Title: Protein abundance in mock-infected PMA-differentiated human THP-1 macrophages at 4 h (rows 1–545 of 7090)

THP-1 is a human monocytic leukaemia line that becomes macrophage-like after 48 h of treatment with phorbol myristate acetate (PMA). These cells were mock-infected and harvested 4 h later as the uninfected reference for a vaccinia (MVA) infection time course.

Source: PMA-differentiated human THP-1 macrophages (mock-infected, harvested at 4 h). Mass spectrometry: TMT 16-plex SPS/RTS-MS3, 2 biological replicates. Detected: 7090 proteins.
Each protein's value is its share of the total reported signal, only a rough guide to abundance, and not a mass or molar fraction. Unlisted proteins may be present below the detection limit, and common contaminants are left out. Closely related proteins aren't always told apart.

Gene name,Share (%)
AHNAK,0.52
CAP1,0.37
ENO1,0.31
MYH9,0.25
EEF2,0.25
TLN1,0.24
DYNC1H1,0.23
PLEC,0.22
HSPA8,0.21
PRKDC,0.21
HSP90AA1,0.19
VIM,0.18
HSP90B1,0.18
LMNA,0.18
IQGAP1,0.17
CLTC,0.16
HSPD1,0.16
VCL,0.15
NCL,0.15
MACF1,0.15
HSPA5,0.15
LCP1,0.15
PKM,0.14
PARP1,0.14
EPRS1,0.14
FASN,0.13
GAPDH,0.13
PGK1,0.13
CALR,0.13
GSN,0.13
P4HB,0.13
ACLY,0.13
ACTN1,0.13
CCT8,0.13
HSPH1,0.13
HSP90AB1,0.13
H4C1,0.12
COPA,0.12
ACTA2,0.12
HSPA4,0.12
TALDO1,0.12
LRPPRC,0.12
STIP1,0.12
XRCC6,0.12
CFL1,0.12
HNRNPU,0.11
ITGB2,0.11
PABPC4,0.11
CCT4,0.11
GCN1,0.11
DOCK10,0.11
RANBP2,0.11
LGALS1,0.11
UBR4,0.11
PYGL,0.1
VCP,0.1
EEF1A1,0.1
WDR1,0.1
UBA1,0.1
TKT,0.1
CORO1A,0.1
SNRNP200,0.1
PPIA,0.098
PGD,0.098
ANXA6,0.098
PFN1,0.097
ARPC2,0.097
XRCC5,0.097
PA2G4,0.097
VARS1,0.097
LDHA,0.096
ANXA5,0.096
MSN,0.096
TUBA1A,0.095
LDHB,0.094
MYO1E,0.094
GPI,0.093
ALDOA,0.093
LMNB1,0.093
CANX,0.093
CA2,0.091
TLN2,0.091
RDX,0.091
DIAPH1,0.089
CCT5,0.089
AARS1,0.088
LARS1,0.088
HSPA9,0.088
DDX21,0.088
RPL7A,0.087
HADHA,0.086
EEF1A2,0.086
ANPEP,0.085
TUFM,0.085
PDIA3,0.085
VPS13C,0.085
CLIC1,0.085
YWHAZ,0.084
COPG1,0.084
PDIA4,0.083
CCT7,0.083
RPS3,0.083
NSF,0.082
DHX9,0.082
MTHFD1,0.082
DDB1,0.081
CCT3,0.081
EIF4G2,0.081
HNRNPM,0.08
ATP5F1A,0.079
TCP1,0.079
EIF3A,0.078
PRDX1,0.077
UTRN,0.077
GOLGB1,0.077
DDX5,0.077
KPNB1,0.077
RPS2,0.077
IDH2,0.077
NPEPPS,0.077
OLA1,0.076
YARS1,0.076
TAGLN2,0.076
RPL4,0.076
TPR,0.076
HYOU1,0.076
HNRNPR,0.075
FMNL1,0.075
SF3A1,0.075
HSPB1,0.075
RPS16,0.074
TNS3,0.074
RPN1,0.074
TOP2B,0.074
PRPF8,0.074
HDLBP,0.074
SND1,0.074
EIF4G1,0.074
CAT,0.074
FSCN1,0.073
MVP,0.073
CAND1,0.073
TPP2,0.073
RARS1,0.072
TPI1,0.072
HNRNPK,0.072
MYOF,0.071
STK10,0.071
DNAJC13,0.071
KTN1,0.07
PDCD11,0.07
TARS1,0.07
YWHAE,0.07
SQOR,0.069
LONP1,0.069
GLO1,0.069
CCT6A,0.069
NME2,0.069
PSMD2,0.069
GLUD1,0.068
IGF2R,0.068
MDH1,0.068
RACK1,0.068
ZYX,0.068
ETF1,0.068
WDFY4,0.068
USP7,0.068
TRIM28,0.067
SPTAN1,0.067
HNRNPA2B1,0.067
DDX39B,0.067
EEF1G,0.067
COPB1,0.067
CTPS1,0.067
EEF1D,0.066
ACTR3,0.066
EIF3B,0.066
UBA6,0.066
PPIB,0.066
ACTN4,0.066
TUBB3,0.066
AHCY,0.065
FABP5,0.065
PLCG2,0.065
FERMT3,0.065
ECPAS,0.065
NSUN2,0.065
GCC2,0.064
USO1,0.064
ACTG1,0.064
ATP5F1B,0.064
FARSB,0.064
PTK2B,0.064
PGAM1,0.064
INPP5D,0.064
RPL23,0.063
G6PD,0.063
AHNAK2,0.063
AP1G1,0.063
ANXA1,0.063
ACTR2,0.063
CAPG,0.063
MDH2,0.063
TRIP11,0.063
NNT,0.063
MYCBP2,0.063
RO60,0.063
SAMHD1,0.063
RNH1,0.062
ITGB1,0.062
DOCK2,0.062
LTA4H,0.062
TOP1,0.062
ARCN1,0.061
HNRNPD,0.061
PSMD11,0.061
PREP,0.061
PLS3,0.061
RPLP0,0.061
GART,0.061
DOCK5,0.061
DECR1,0.061
RPS9,0.06
EIF5B,0.06
IMMT,0.06
DDX17,0.06
HADHB,0.06
SUPT16H,0.06
NONO,0.06
NASP,0.06
PGM2,0.06
MAP4,0.06
AP3B1,0.06
SF3B1,0.06
CES1,0.06
CEP170,0.06
UPF1,0.06
IL1B,0.059
IMPDH2,0.059
AP3D1,0.059
ASCC3,0.059
ST13,0.059
FLII,0.059
LYST,0.059
GDI1,0.059
PCM1,0.059
PSMC6,0.058
TXN,0.058
VAV3,0.058
SEC63,0.058
RPSA,0.058
DDX1,0.058
ARF1,0.058
RNPEP,0.058
ATIC,0.057
PFKP,0.057
SRP54,0.057
ARHGAP18,0.057
XPO1,0.057
PSME1,0.057
DDX3X,0.056
CSE1L,0.056
SMC2,0.056
NPM1,0.056
EIF4A1,0.056
TFRC,0.056
RPS3A,0.056
CS,0.056
KHSRP,0.056
EFHD2,0.056
CNOT1,0.056
UBA2,0.055
EIF5,0.055
NES,0.055
SKIC3,0.055
RNF213,0.055
HMGCS1,0.055
HNRNPL,0.055
PTPRE,0.055
FLNB,0.055
GTF2I,0.054
PLIN3,0.054
ERP29,0.054
RPS12,0.054
HCFC1,0.054
ANXA11,0.054
EEA1,0.054
PSMD1,0.054
CAPRIN1,0.054
AP2B1,0.054
EIF4A3,0.054
RANGAP1,0.053
SLC25A24,0.053
SSB,0.053
GARS1,0.053
KIF5B,0.053
SYNCRIP,0.053
PDCD6IP,0.053
RPL23A,0.052
PSMA1,0.052
NRDC,0.052
UNC45A,0.052
CSDE1,0.052
ADAR,0.052
MICAL1,0.052
SERBP1,0.052
LAP3,0.052
DARS1,0.052
GDI2,0.051
PSAP,0.051
PRMT1,0.051
ILF3,0.051
RPL7,0.051
CAPN2,0.051
NAMPT,0.051
PLCB2,0.051
TNPO1,0.051
XPNPEP1,0.051
RAB7A,0.051
GFPT1,0.051
SLK,0.051
USP9X,0.051
MYBBP1A,0.051
H2BC18,0.051
GOLGA3,0.051
FH,0.051
ATP6V1C1,0.051
VDAC1,0.051
SRPRA,0.051
NOMO2,0.051
SPTBN1,0.051
RAB3GAP2,0.05
PNP,0.05
PDIA6,0.05
BZW1,0.05
DDX60L,0.05
RPS10,0.05
ASAP1,0.05
PARK7,0.05
ACADVL,0.05
HUWE1,0.05
ATG7,0.05
UGGT1,0.05
UGDH,0.049
ABCE1,0.049
GANAB,0.049
RUVBL1,0.049
BIRC6,0.049
CDC37,0.049
CCT2,0.049
AP2A1,0.049
POLR1A,0.049
ATP5F1C,0.049
PSMC2,0.049
LGALS3,0.049
LARP1,0.049
PRDX6,0.049
AP2M1,0.049
EIF3D,0.049
HSPE1,0.049
MACROH2A1,0.049
IQGAP2,0.049
EIF3C,0.048
EFTUD2,0.048
PTPRC,0.048
VPS35,0.048
NAA15,0.048
IARS1,0.048
TPM4,0.048
PLXNB2,0.048
PRDX4,0.048
CKAP5,0.048
RPL18A,0.048
PDS5A,0.048
ROCK1,0.048
MYO9B,0.048
CARS1,0.047
CORO1C,0.047
LRRFIP1,0.047
NAT10,0.047
ARHGDIB,0.047
DDX46,0.047
CAD,0.047
CCDC88A,0.047
DPYSL2,0.047
PAICS,0.047
HSD17B4,0.047
RPL5,0.047
RAB8B,0.047
NCF1,0.047
HSPA1B,0.047
CORO7,0.047
SMC3,0.047
PPIF,0.047
GCLC,0.047
RPS4X,0.047
DOCK8,0.046
NIBAN2,0.046
HARS1,0.046
TOMM70,0.046
EZR,0.046
PPP2R1A,0.046
SF3B3,0.046
EIF3L,0.046
ARHGEF2,0.046
PSMD13,0.046
POLR2A,0.046
EPB41L2,0.046
PYGB,0.046
TPT1,0.046
PAK2,0.046
HNRNPDL,0.046
RPL17,0.046
RPS19,0.046
PACSIN2,0.046
FHOD1,0.046
FKBP4,0.046
HNRNPH1,0.046
MARS1,0.046
VASP,0.046
SFPQ,0.046
RALY,0.046
DLD,0.046
STXBP3,0.046
INPPL1,0.045
MCM5,0.045
DHX15,0.045
PSMC5,0.045
PSMC3,0.045
SCP2,0.045
RRBP1,0.045
PNPT1,0.045
PPFIBP1,0.045
SMC1A,0.045
XRN2,0.045
CUL1,0.045
ASPH,0.045
SRP72,0.045
SNX6,0.045
CAPZB,0.045
UBC,0.045
KARS1,0.045
COTL1,0.044
MYO18A,0.044
AHCTF1,0.044
EPS15,0.044
ARPC3,0.044
PSMA6,0.044
SMAP2,0.044
RAP1A,0.044
HCLS1,0.044
APBB1IP,0.044
MMP14,0.044
TBCE,0.044
MTDH,0.044
USP15,0.044
HEATR1,0.044
MMP9,0.044
CCAR2,0.044
PRRC2C,0.044
BCAP31,0.044
FABP4,0.044
RPS6KA1,0.044
S100A11,0.044
CUL4B,0.044
SF3B2,0.043
PUM3,0.043
NUDT5,0.043
MTHFD1L,0.043
RECQL,0.043
MDN1,0.043
ACO2,0.043
NARS1,0.043
GSTO1,0.043
TNKS1BP1,0.043
EIF4A2,0.043
BLMH,0.043
GSTP1,0.043
RPL8,0.043
ACSL4,0.043
DYNC1LI1,0.043
ARHGEF1,0.043
CHD4,0.043
CLIP1,0.043
PRPF6,0.043
SMARCC2,0.043
ZMPSTE24,0.043
AIMP1,0.043
RPL32,0.043
RTCB,0.042
RLF,0.042
ABCF2,0.042
PPA2,0.042
HK2,0.042
EHD4,0.042
ARPC4,0.042
PRDX2,0.042
VAV1,0.042
HDGF,0.042
GMPS,0.042
TWF2,0.042
DPP3,0.042
HNRNPC,0.042
PRPF40A,0.042
IDE,0.042
YWHAG,0.042
ALDH9A1,0.042
CAPZA1,0.042
UGP2,0.042
GOLGA4,0.042
IPO5,0.041
UBE2N,0.041
MAN2B1,0.041
QARS1,0.041
POLR2B,0.041
SEPTIN9,0.041
TDRD7,0.041
SMCHD1,0.041
RRP12,0.041
APEX1,0.041
SLC25A4,0.041
CACYBP,0.041
PPP5C,0.041
SF3A3,0.041
DNAJC3,0.041
TUBB6,0.041
ROCK2,0.041
TXLNA,0.041
GPD2,0.04
DNMT1,0.04
EIF2S1,0.04
KANK1,0.04
RPL24,0.04
ZFR,0.04
VDAC3,0.04
NUDC,0.04
ADK,0.04
HNRNPA3,0.04
TRRAP,0.04
TCOF1,0.04
ASS1,0.04
IFI16,0.04
GMFG,0.04
EIF4G3,0.04
NUMA1,0.04

Large cytoskeletal and adhesion proteins (AHNAK, myosin-9, talin-1, plectin, vinculin), chaperones and glycolytic enzymes dominate the top of the list. Leukocyte proteins such as plastin-2 (LCP1), integrin beta-2 and DOCK10 are also prominent, which fits a myeloid cell.